# EMILIN1 – Elastin microfibril interfacer 1 in Equus caballus

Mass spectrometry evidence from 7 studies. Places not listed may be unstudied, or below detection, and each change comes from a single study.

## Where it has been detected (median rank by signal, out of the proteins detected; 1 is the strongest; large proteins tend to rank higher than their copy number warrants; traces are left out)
  dental pulp: #78 of 880 (1 study)
  deep digital flexor tendon: #200 of 3900 (1 study)
  superficial digital flexor tendon: #220 of 4600 (1 study)
  articular cartilage: #220 of 3000 (1 study)
  myofibroblasts: #350 of 3200 (1 study)
  common digital extensor tendon: #770 of 3800 (1 study)
  left atrium: #960 of 3100 (3 studies, 570 to 2600)
  right atrium: #1500 of 3900 (2 studies, 550 to 2500)
  left ventricle: #1700 of 3600 (2 studies, 920 to 2400)
  right ventricle: #2200 of 4600 (1 study)

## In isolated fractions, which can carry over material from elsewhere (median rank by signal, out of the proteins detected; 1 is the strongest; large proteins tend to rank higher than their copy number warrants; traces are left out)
  co-culture, culture medium: #37 of 600 (1 study)
  myofibroblasts, culture medium: #76 of 610 (1 study)

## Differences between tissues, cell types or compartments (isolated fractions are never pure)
  deep digital flexor tendon vs common digital extensor tendon [Equus caballus]: 5.7-fold higher (n=19)
  superficial digital flexor tendon vs common digital extensor tendon [Equus caballus]: 4.9-fold higher (n=19)